## Mouse dorsal vagal complex metabolites: decapitation with cryopreservation versus focused microwave fixation

The dorsal vagal complex, a brainstem region that handles vagal and metabolic signalling, was taken from mice preserved in one of two ways. One group was decapitated, with the tissue then dissected and frozen in liquid nitrogen. The other was killed by focused microwave irradiation, which inactivates brain enzymes almost instantly. Polar metabolites were compared by gas chromatography–mass spectrometry.

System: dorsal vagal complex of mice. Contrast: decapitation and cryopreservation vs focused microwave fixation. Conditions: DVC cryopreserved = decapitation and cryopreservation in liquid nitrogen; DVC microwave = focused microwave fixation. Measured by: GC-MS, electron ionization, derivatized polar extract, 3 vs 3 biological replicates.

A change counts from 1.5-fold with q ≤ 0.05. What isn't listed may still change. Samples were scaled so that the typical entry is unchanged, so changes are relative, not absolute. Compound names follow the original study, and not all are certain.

Of 56 compounds compared, 2 were higher and 4 lower in “DVC cryopreserved” than in “DVC microwave”.

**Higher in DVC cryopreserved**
Succinic acid: 3.3-fold, 3/3 agree; Creatinine: 2.3-fold, 3/3 agree.

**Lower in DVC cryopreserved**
Glucose: 26-fold, 3/3 agree; 2-Oxoglutaric acid: 14-fold, 3/3 agree; Glycogen: 2.3-fold, 3/3 agree; Citric acid: 2.1-fold, 3/3 agree.

After decapitation, glucose is about 26-fold lower and glycogen about 2-fold lower, in keeping with fuel being used up in the interval before freezing. 2-Oxoglutarate and citrate are also reduced, while succinate rises.